Zea mays LOC100192743, Large ribosomal subunit protein uL5 C-terminal domain-containing protein

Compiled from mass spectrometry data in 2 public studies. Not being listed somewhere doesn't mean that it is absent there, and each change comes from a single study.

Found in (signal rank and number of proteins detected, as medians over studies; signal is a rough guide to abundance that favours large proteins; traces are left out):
- root  no. 810 of 5200 (1 study)

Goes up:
- PEG osmotic stress vs control in tolerant line [leaves of popcorn maize seedlings of the osmotic-tolerant inbred line 1824-2]: 3.8x (n=3)
- PEG osmotic stress vs control in sensitive line [leaves of popcorn maize seedlings of the osmotic-sensitive inbred line 1877-3]: 8.2x (n=3)